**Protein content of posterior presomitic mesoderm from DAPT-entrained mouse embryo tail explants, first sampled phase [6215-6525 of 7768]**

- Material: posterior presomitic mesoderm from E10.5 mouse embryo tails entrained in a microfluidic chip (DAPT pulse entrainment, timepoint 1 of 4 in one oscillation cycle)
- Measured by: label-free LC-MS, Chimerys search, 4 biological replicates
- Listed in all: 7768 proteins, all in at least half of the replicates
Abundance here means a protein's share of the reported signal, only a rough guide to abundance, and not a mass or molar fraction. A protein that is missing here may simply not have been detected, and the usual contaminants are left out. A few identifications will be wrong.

6215. Kctd20 BTB/POZ domain-containing protein KCTD20  2.4 ppm
6216. Klhl7 Kelch-like protein 7  2.4 ppm
6217. Sumf1 Formylglycine-generating enzyme  2.4 ppm
6218. Smg9 Nonsense-mediated mRNA decay factor SMG9  2.4 ppm
6219. Smpdl3b Putative uncharacterized protein  2.4 ppm, seen in 3 of 4
6220. Siah1b E3 ubiquitin-protein ligase  2.4 ppm
6221. Naf1 H/ACA ribonucleoprotein complex non-core subunit NAF1  2.4 ppm
6222. Timp2 Metalloproteinase inhibitor 2  2.4 ppm
6223. Nfatc2 Nuclear factor of activated T-cells c2 isoform IB-IIL-VIIa  2.4 ppm, seen in 3 of 4
6224. Gdpd1 Lysophospholipase D GDPD1  2.4 ppm
6225. Ndn Necdin  2.4 ppm
6226. Nfyb Putative uncharacterized protein  2.4 ppm, seen in 3 of 4
6227. Map7 Ensconsin  2.4 ppm
6228. Gsdme Deafness, autosomal dominant 5 (Human)  2.4 ppm
6229. Kif1a Kinesin-like protein KIF1A  2.3 ppm
6230. Lgr4 Leucine-rich repeat-containing G-protein coupled receptor 4  2.3 ppm
6231. Pik3r2 Phosphatidylinositol 3-kinase regulatory subunit beta  2.3 ppm
6232. Scyl3 Protein-associating with the carboxyl-terminal domain of ezrin  2.3 ppm, seen in 3 of 4
6233. Ece2 Endothelin-converting enzyme 2  2.3 ppm
6234. Hdac7 Histone deacetylase 7  2.3 ppm
6235. Cep120 Centrosomal protein of 120 kDa  2.3 ppm
6236. Cenpp Centromere protein P  2.3 ppm
6237. Abcb8 Mitochondrial potassium channel ATP-binding subunit  2.3 ppm, seen in 3 of 4
6238. Lztr1 Leucine-zipper-like transcriptional regulator 1  2.3 ppm
6239. Usp22 Ubiquitin carboxyl-terminal hydrolase 22  2.3 ppm
6240. P3h4 Putative uncharacterized protein  2.3 ppm
6241. Tnrc6c Trinucleotide repeat-containing gene 6C protein  2.3 ppm
6242. Tyw5 tRNA wybutosine-synthesizing protein 5  2.3 ppm
6243. Tmsb15l Thymosin beta 15b like  2.3 ppm
6244. Atn1 Atrophin-1  2.3 ppm
6245. Coq8b Atypical kinase COQ8B, mitochondrial  2.3 ppm
6246. Sdhc Succinate dehydrogenase complex, subunit C, integral membrane protein  2.3 ppm
6247. Lpcat3 Lysophospholipid acyltransferase 5  2.3 ppm
6248. Snapc2 snRNA-activating protein complex subunit 2  2.3 ppm
6249. Mospd2 Motile sperm domain-containing protein 2  2.3 ppm
6250. Scml2 Sex comb on midleg-like 2 (Drosophila)  2.3 ppm
6251. Eme1 Structure-specific endonuclease subunit EME1  2.3 ppm
6252. Lin54 Protein lin-54 homolog  2.3 ppm
6253. Mnd1 Meiotic nuclear division protein 1 homolog  2.3 ppm
6254. Cd44 CD44 antigen  2.3 ppm
6255. Spindoc Spindlin interactor and repressor of chromatin-binding protein  2.3 ppm
6256. Reck Reck protein  2.3 ppm
6257. Gprasp3 G protein-coupled receptor associated sorting protein 3  2.3 ppm
6258. Frmd6 FERM domain-containing protein 6  2.3 ppm
6259. Ccny Cyclin-Y  2.3 ppm
6260. Mef2d Myocyte enhancer factor 2D  2.3 ppm
6261. Pik3c2b Phosphoinositide-3-kinase, class 2, beta polypeptide  2.3 ppm
6262. Sdc4 Syndecan  2.3 ppm
6263. Timm17a Mitochondrial import inner membrane translocase subunit Tim17-A  2.3 ppm
6264. Cpap Centrosomal P4.1-associated protein  2.3 ppm
6265. Gan Gigaxonin  2.2 ppm
6266. Opa3 Optic atrophy 3 protein homolog  2.2 ppm
6267. Rbm4b RNA-binding protein 4B  2.2 ppm
6268. Laptm4a Lysosomal-associated transmembrane protein 4A  2.2 ppm
6269. Pdcd7 Programmed cell death protein 7  2.2 ppm
6270. Rab4b Putative uncharacterized protein  2.2 ppm
6271. Raet1d Retinoic acid early-inducible protein 1-delta  2.2 ppm
6272. Zbtb3 Zinc finger and BTB domain-containing protein 3  2.2 ppm
6273. R3hdm4 C030046I01Rik protein  2.2 ppm
6274. Ppp1r1a Protein phosphatase 1 regulatory subunit 1A  2.2 ppm, seen in 3 of 4
6275. Fgb Fibrinogen, B beta polypeptide, isoform CRA_a  2.2 ppm
6276. Znf131 Zinc finger protein 131  2.2 ppm
6277. Ntpcr Cancer-related nucleoside-triphosphatase homolog  2.2 ppm
6278. AU040320 Expressed sequence AU040320  2.2 ppm
6279. Mthfsd Methenyltetrahydrofolate synthase domain-containing protein  2.2 ppm
6280. Zfp90 Zinc finger protein 90  2.2 ppm
6281. Gna14 Guanine nucleotide-binding protein subunit alpha-14  2.2 ppm
6282. Mcm8 DNA helicase MCM8  2.2 ppm
6283. Fan1 Fanconi-associated nuclease 1  2.2 ppm
6284. Hmgxb4 HMG box domain containing 4  2.2 ppm
6285. Idua Putative uncharacterized protein  2.2 ppm
6286. Glce D-glucuronyl C5-epimerase  2.2 ppm, seen in 3 of 4
6287. Dnal4 Dynein light chain 4, axonemal  2.2 ppm
6288. Pomp Proteasome maturation protein  2.2 ppm
6289. Spryd7 SPRY domain-containing protein 7  2.2 ppm
6290. Anpep Aminopeptidase N  2.2 ppm
6291. Tanc2 Protein TANC2  2.2 ppm
6292. Crcp DNA-directed RNA polymerase III subunit RPC9  2.2 ppm
6293. Plekho2 Pleckstrin homology domain-containing family O member 2  2.2 ppm
6294. Tomm20 Mitochondrial import receptor subunit TOM20 homolog  2.2 ppm
6295. Gk Glycerol kinase  2.2 ppm, seen in 3 of 4
6296. Kif26b Kinesin-like protein KIF26B  2.2 ppm
6297. Rnf10 Putative uncharacterized protein  2.2 ppm, seen in 3 of 4
6298. Mbd2 Methyl-CpG-binding domain protein 2  2.2 ppm
6299. Rab3il1 Guanine nucleotide exchange factor for Rab-3A  2.2 ppm, seen in 3 of 4
6300. Plxna3 Plexin-A3  2.2 ppm
6301. 5730507C01Rik RIKEN cDNA 5730507C01 gene  2.2 ppm
6302. Slc38a4 Sodium-coupled neutral amino acid transporter 4  2.2 ppm
6303. Col26a1 Collagen alpha-1(XXVI) chain  2.2 ppm
6304. Zfp189 Zinc finger protein 189  2.2 ppm
6305. Pcolce2 Procollagen C-endopeptidase enhancer 2  2.2 ppm
6306. Col14a1 Collagen alpha-1(XIV) chain  2.2 ppm
6307. Tmem237 Transmembrane protein 237  2.2 ppm
6308. Mtbp Mdm2-binding protein  2.2 ppm
6309. Fam168a Protein FAM168A  2.2 ppm
6310. Ilvbl 2-hydroxyacyl-CoA lyase 2  2.2 ppm
6311. Daam2 Disheveled-associated activator of morphogenesis 2  2.2 ppm
6312. Cdt1 DNA replication factor Cdt1  2.2 ppm
6313. Rce1 CAAX prenyl protease 2  2.2 ppm
6314. Slc30a9 Proton-coupled zinc antiporter SLC30A9, mitochondrial  2.2 ppm
6315. Map3k1 Mitogen-activated protein kinase kinase kinase 1  2.2 ppm
6316. Dab2 Disabled homolog 2  2.2 ppm
6317. Knstrn Small kinetochore-associated protein  2.1 ppm, seen in 3 of 4
6318. Zcchc17 Zinc finger CCHC domain-containing protein 17  2.1 ppm
6319. Scrn3 Secernin-3  2.1 ppm
6320. Fam177a1 Protein FAM177A1  2.1 ppm
6321. Hdhd5 Haloacid dehalogenase-like hydrolase domain-containing 5  2.1 ppm
6322. Tsc22d3 TSC22 domain family protein 3  2.1 ppm
6323. Stk10 MKIAA4026 protein  2.1 ppm
6324. Klf13 Krueppel-like factor 13  2.1 ppm
6325. Tesk2 Putative uncharacterized protein  2.1 ppm
6326. Pdgfa Platelet derived growth factor, alpha, isoform CRA_a  2.1 ppm, seen in 3 of 4
6327. Pdgfc Platelet-derived growth factor C  2.1 ppm
6328. Zfp407 MCG1556, isoform CRA_b  2.1 ppm
6329. Znf354c Zinc finger protein 354C  2.1 ppm
6330. ND1 NADH-ubiquinone oxidoreductase chain 1  2.1 ppm
6331. Pop5 Ribonuclease P/MRP protein subunit POP5  2.1 ppm
6332. H13 Histocompatibility 13  2.1 ppm
6333. Scai Protein SCAI  2.1 ppm
6334. Ggh Gamma-glutamyl hydrolase  2.1 ppm
6335. Gbx2 Homeobox protein GBX-2  2.1 ppm
6336. 0610012G03Rik RIKEN cDNA 0610012G03 gene  2.1 ppm
6337. Ehhadh Peroxisomal bifunctional enzyme  2.1 ppm
6338. Ttc17 Tetratricopeptide repeat protein 17  2.1 ppm
6339. Slc4a3 Anion exchange protein  2.1 ppm
6340. Stk25 Putative uncharacterized protein  2.1 ppm
6341. Cep162 Uncharacterized protein  2.1 ppm
6342. Ttl Tubulin--tyrosine ligase  2.1 ppm
6343. Kif21a Kinesin-like protein KIF21A  2.1 ppm
6344. Cramp1 Protein cramped-like  2.1 ppm
6345. Sass6 Spindle assembly abnormal protein 6 homolog  2.1 ppm
6346. Thnsl2 Threonine synthase-like 2  2.1 ppm
6347. Asxl1 Additional sex combs-like 1 protein  2.1 ppm
6348. Pacsin1 Putative uncharacterized protein  2.1 ppm, seen in 3 of 4
6349. Kbtbd8 Kelch repeat and BTB domain-containing protein 8  2.1 ppm
6350. Ctdnep1 CTD nuclear envelope phosphatase 1  2.1 ppm
6351. Pomt2 Protein O-mannosyl-transferase 2  2.1 ppm
6352. Snx21 Sorting nexin-21  2.1 ppm
6353. Dnlz DNL-type zinc finger protein  2.1 ppm
6354. Pip4k2a Phosphatidylinositol-4-phosphate 5-kinase, type II, alpha  2.1 ppm
6355. Sp6 Transcription factor Sp6  2.1 ppm
6356. Sirt5 NAD-dependent protein deacylase sirtuin-5, mitochondrial  2.1 ppm
6357. Ctbs Di-N-acetylchitobiase  2.1 ppm
6358. Gnao1 Guanine nucleotide-binding protein G(o) subunit alpha  2.1 ppm
6359. Hemgn Hemogen  2.1 ppm, seen in 3 of 4
6360. Fam118a Protein FAM118A  2 ppm
6361. Ano10 Anoctamin-10  2 ppm
6362. Derl2 Derlin-2  2 ppm
6363. Cant1 Soluble calcium-activated nucleotidase 1  2 ppm
6364. Lsm10 Putative uncharacterized protein  2 ppm
6365. Uhrf1bp1 MKIAA4127 protein  2 ppm
6366. Usp25 Ubiquitin carboxyl-terminal hydrolase 25  2 ppm
6367. Fbn1 Fibrillin-1  2 ppm
6368. Usb1 U6 snRNA phosphodiesterase  2 ppm, seen in 3 of 4
6369. Usp46 Ubiquitin carboxyl-terminal hydrolase 46  2 ppm
6370. Antxr2 Putative uncharacterized protein  2 ppm
6371. Ugcg Ceramide glucosyltransferase  2 ppm, seen in 3 of 4
6372. Banp Protein BANP  2 ppm
6373. Fam114a1 Protein Noxp20  2 ppm
6374. Ston2 Stonin-2  2 ppm
6375. Kcnab3 Putative uncharacterized protein  2 ppm, seen in 3 of 4
6376. Ttll4 Tubulin monoglutamylase TTLL4  2 ppm
6377. Wasf3 Putative uncharacterized protein  2 ppm
6378. Nectin1 Nectin-1  2 ppm
6379. Des Desmin  2 ppm
6380. Mrm2 rRNA methyltransferase 2, mitochondrial  2 ppm
6381. Ift56 Intraflagellar transport protein 56  2 ppm
6382. Mocs1 Molybdenum cofactor biosynthesis protein 1  2 ppm
6383. Rnf168 E3 ubiquitin-protein ligase RNF168  2 ppm
6384. Sh3bp5l SH3 domain-binding protein 5-like  2 ppm
6385. Urm1 Ubiquitin-related modifier 1  2 ppm
6386. Cep152 Centrosomal protein of 152 kDa  2 ppm
6387. Stard5 StAR-related lipid transfer protein 5  2 ppm
6388. Dalrd3 DALR anticodon-binding domain-containing protein 3  2 ppm
6389. Strada STE20-related kinase adapter protein alpha  2 ppm, seen in 3 of 4
6390. Zeb1 Zinc finger E-box binding homeobox 1  2 ppm
6391. Map1lc3a Microtubule-associated protein 1 light chain 3 alpha  2 ppm, seen in 2 of 4
6392. Hectd3 E3 ubiquitin-protein ligase HECTD3  2 ppm
6393. Donson Protein downstream neighbor of Son  2 ppm
6394. Lyn Tyrosine-protein kinase  2 ppm
6395. Polr3g DNA-directed RNA polymerase III subunit RPC7  2 ppm
6396. Q8CB23 Integral membrane protein DGCR2/IDD  2 ppm
6397. Cox11 Cytochrome c oxidase assembly protein COX11, mitochondrial  2 ppm
6398. Rtn4ip1 Reticulon 4 interacting protein 1  2 ppm, seen in 3 of 4
6399. Ap4s1 AP-4 complex subunit sigma-1  2 ppm, seen in 3 of 4
6400. Zfp959 MCG20929, isoform CRA_b  2 ppm, seen in 3 of 4
6401. Gap43 Neuromodulin  1.9 ppm
6402. Glrx2 Glrx2 protein  1.9 ppm, seen in 3 of 4
6403. Casp8ap2 CASP8-associated protein 2  1.9 ppm, seen in 3 of 4
6404. Znf655 Zinc finger protein 655  1.9 ppm, seen in 3 of 4
6405. Serinc1 Axotomy induced glycoprotein 2  1.9 ppm, seen in 3 of 4
6406. Cenpo Centromere protein O  1.9 ppm
6407. cytb Cytochrome b  1.9 ppm
6408. Cutc Copper homeostasis protein cutC homolog  1.9 ppm
6409. Pip4p1 Type 1 phosphatidylinositol 4,5-bisphosphate 4-phosphatase  1.9 ppm
6410. Adck1 AarF domain-containing protein kinase 1  1.9 ppm, seen in 3 of 4
6411. Etnk1 Putative uncharacterized protein  1.9 ppm
6412. Trim3 Tripartite motif protein 3, isoform CRA_a  1.9 ppm
6413. Id3 DNA-binding protein inhibitor ID-3  1.9 ppm
6414. Tbc1d22a TBC1 domain family member 22A  1.9 ppm
6415. Ets1 Protein C-ets-1  1.9 ppm
6416. Hunk Hunk protein  1.9 ppm
6417. Slc25a36 Solute carrier family 25 member 36  1.9 ppm
6418. Mrpl10 Large ribosomal subunit protein uL10m  1.9 ppm
6419. Gsdma Gasdermin-A  1.9 ppm, seen in 3 of 4
6420. Dapl1 Death-associated protein-like 1  1.9 ppm
6421. Rpap2 Putative RNA polymerase II subunit B1 CTD phosphatase Rpap2  1.9 ppm, seen in 3 of 4
6422. Kiaa1549 UPF0606 protein KIAA1549  1.9 ppm
6423. Cpxm1 Probable carboxypeptidase X1  1.9 ppm
6424. Mindy1 Ubiquitin carboxyl-terminal hydrolase MINDY-1  1.9 ppm
6425. Plekhg2 Pleckstrin homology domain-containing family G member 2  1.9 ppm
6426. Phf20l1 PHD finger protein 20-like protein 1  1.9 ppm
6427. Lcp2 Putative uncharacterized protein  1.9 ppm, seen in 3 of 4
6428. Klc3 Kinesin light chain 3  1.9 ppm, seen in 3 of 4
6429. Krcc1 Lysine-rich coiled-coil protein 1  1.9 ppm
6430. Gfod2 Glucose-fructose oxidoreductase domain-containing protein 2  1.9 ppm
6431. Rnf185 E3 ubiquitin-protein ligase RNF185  1.9 ppm
6432. Arl4d ADP-ribosylation factor-like protein 4D  1.9 ppm
6433. Nr2c2ap Nuclear receptor 2C2-associated protein  1.9 ppm
6434. Smg7 Nonsense-mediated mRNA decay factor SMG7  1.9 ppm
6435. Zfp934 Zinc finger protein 934  1.9 ppm, seen in 3 of 4
6436. Comtd1 Catechol O-methyltransferase domain-containing protein 1  1.9 ppm
6437. Znf800 Zinc finger protein 800  1.9 ppm
6438. Maff Uncharacterized protein  1.9 ppm
6439. Msantd3 Myb/SANT-like DNA-binding domain-containing protein 3  1.9 ppm
6440. Gfpt2 Glutamine--fructose-6-phosphate aminotransferase [isomerizing] 2  1.9 ppm
6441. Vrk2 Serine/threonine-protein kinase VRK2  1.9 ppm
6442. B4galt3 Beta-1,4-galactosyltransferase 3  1.9 ppm
6443. Ip6k1 Kinase  1.9 ppm
6444. F8a 40-kDa huntingtin-associated protein  1.9 ppm
6445. Znf574 Zinc finger protein 574  1.9 ppm, seen in 3 of 4
6446. Rnf130 E3 ubiquitin-protein ligase RNF130  1.9 ppm
6447. Zfp646 Zinc finger protein 646  1.9 ppm
6448. Arhgef16 Rho guanine nucleotide exchange factor 16  1.9 ppm
6449. Gpr107 Expressed sequence AI790205  1.9 ppm
6450. Mcfd2 Multiple coagulation factor deficiency 2 isoform 1  1.8 ppm
6451. Bloc1s2 Biogenesis of lysosome-related organelles complex 1 subunit 2  1.8 ppm
6452. Mcrs1 Putative uncharacterized protein  1.8 ppm
6453. Septin4 Septin-4  1.8 ppm
6454. Lyz2 Lysozyme  1.8 ppm
6455. Pard6b Partitioning defective 6 homolog beta  1.8 ppm
6456. Six4 Homeobox protein SIX4  1.8 ppm
6457. B2m Beta-2-microglobulin  1.8 ppm
6458. Cenps Apoptosis-inducing, TAF9-like domain 1  1.8 ppm
6459. Trp53 Cellular tumor antigen p53  1.8 ppm
6460. Coq4 Ubiquinone biosynthesis protein COQ4 homolog, mitochondrial  1.8 ppm
6461. Cenpq Centromere protein Q  1.8 ppm
6462. Dennd10 DENN domain-containing protein 10  1.8 ppm
6463. Rnf34 E3 ubiquitin-protein ligase RNF34  1.8 ppm
6464. Pigg Phosphatidylinositol glycan anchor biosynthesis, class G  1.8 ppm
6465. Srd5a3 Polyprenal reductase  1.8 ppm, seen in 3 of 4
6466. Klhdc3 Kelch domain containing 3, isoform CRA_a  1.8 ppm
6467. Abhd4 Protein ABHD4  1.8 ppm
6468. Ephb3 Ephrin type-B receptor 3  1.8 ppm, seen in 3 of 4
6469. Scamp2 Secretory carrier-associated membrane protein 2  1.8 ppm
6470. Tm2d2 TM2 domain-containing protein 2  1.8 ppm
6471. Wdr54 WD repeat-containing protein 54  1.8 ppm
6472. Ube3d E3 ubiquitin-protein ligase E3D  1.8 ppm, seen in 3 of 4
6473. Tcf15 Transcription factor 15  1.8 ppm, seen in 3 of 4
6474. Heatr5a HEAT repeat-containing protein 5A  1.8 ppm
6475. Meis1 Homeobox protein Meis1  1.8 ppm
6476. Rfx7 DNA-binding protein RFX7  1.8 ppm
6477. Cmtm4 CKLF-like MARVEL transmembrane domain-containing protein 4  1.8 ppm
6478. Abraxas1 BRCA1-A complex subunit Abraxas 1  1.8 ppm
6479. Pax9 Paired box protein Pax-9  1.8 ppm
6480. Lpar1 Endothelial differentiation, lysophosphatidic acid G-protein-coupled receptor, 2, isoform CRA_b  1.8 ppm
6481. Nek4 NIMA (Never in mitosis gene a)-related expressed kinase 4  1.8 ppm
6482. Zbtb1 Putative uncharacterized protein  1.8 ppm
6483. Stard7 StAR-related lipid transfer protein 7, mitochondrial  1.8 ppm, seen in 3 of 4
6484. Nr2c1 Nuclear receptor subfamily 2 group C member 1  1.8 ppm
6485. Q3TTL0 Uncharacterized protein C3orf38 homolog  1.8 ppm, seen in 3 of 4
6486. Atrip ATR-interacting protein  1.8 ppm
6487. Rxra Retinoic acid receptor RXR-alpha  1.8 ppm
6488. Fhip1b FTS and Hook-interacting protein  1.8 ppm
6489. Spta1 Spectrin alpha chain, erythrocytic 1  1.8 ppm
6490. Mib2 E3 ubiquitin-protein ligase MIB2  1.8 ppm, seen in 3 of 4
6491. Mterf3 Transcription termination factor 3, mitochondrial  1.8 ppm
6492. Tceal8 Transcription elongation factor A protein-like 8  1.8 ppm
6493. Q9CR55 UPF0547 protein C16orf87 homolog  1.8 ppm
6494. Kiaa1328 Protein hinderin  1.8 ppm
6495. Itfg2 KICSTOR complex protein ITFG2  1.8 ppm, seen in 3 of 4
6496. Bet1 BET1 homolog  1.7 ppm
6497. Lemd2 LEM domain-containing protein 2  1.7 ppm
6498. Talpid3 Protein TALPID3  1.7 ppm
6499. B3galnt2 UDP-GalNAc:beta-1,3-N-acetylgalactosaminyltransferase 2  1.7 ppm
6500. Zdhhc17 Palmitoyltransferase ZDHHC17  1.7 ppm
6501. Cep68 Centrosomal protein of 68 kDa  1.7 ppm
6502. Q8K207 Uncharacterized protein C1orf21 homolog  1.7 ppm
6503. Rap2b Ras-related protein Rap-2b  1.7 ppm
6504. Arl8a ADP-ribosylation factor-like protein 8A  1.7 ppm
6505. Fam117a Protein FAM117A  1.7 ppm
6506. Cln5 Bis(monoacylglycero)phosphate synthase CLN5  1.7 ppm
6507. Rac3 Ras-related C3 botulinum toxin substrate 3  1.7 ppm
6508. Adat3 Probable inactive tRNA-specific adenosine deaminase-like protein 3  1.7 ppm
6509. Tada2a Transcriptional adapter 2-alpha  1.7 ppm
6510. L3mbtl2 Lethal(3)malignant brain tumor-like protein 2  1.7 ppm
6511. Prr11 Proline-rich protein 11  1.7 ppm
6512. Slc5a3 Sodium/myo-inositol cotransporter  1.7 ppm
6513. Znf277 Zinc finger protein 277  1.7 ppm
6514. Dpagt1 UDP-N-acetylglucosamine--dolichyl-phosphate N-acetylglucosaminephosphotransferase  1.7 ppm
6515. Tle1 Transducin-like enhancer protein 1  1.7 ppm
6516. Ppp1r35 Protein phosphatase 1 regulatory subunit 35  1.7 ppm
6517. Mier3 Mesoderm induction early response protein 3  1.7 ppm
6518. Pyroxd1 Pyridine nucleotide-disulfide oxidoreductase domain-containing protein 1  1.7 ppm
6519. Gdap2 Ganglioside-induced differentiation-associated protein 2  1.7 ppm
6520. Nfatc2ip NFATC2-interacting protein  1.7 ppm
6521. Rtkn Rhotekin  1.7 ppm
6522. Zcrb1 Zinc finger CCHC-type and RNA-binding motif-containing protein 1  1.7 ppm
6523. Itsn2 Intersectin-2  1.7 ppm, seen in 3 of 4
6524. Foxo3 Forkhead box protein O3  1.7 ppm
6525. Efna1 Ephrin-A1  1.7 ppm